GM3 41:1;O2

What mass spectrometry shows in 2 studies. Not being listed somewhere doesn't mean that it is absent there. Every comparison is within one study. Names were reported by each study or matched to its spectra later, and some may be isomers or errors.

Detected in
  aortic valve (Homo sapiens): 1 study
  RCC4 cells (Homo sapiens): 1 study

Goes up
  calcific vs mildly diseased section [bicuspid aortic valve tissue from female patients with fibro-calcific aortic valve disease]: 2.2x (n=4)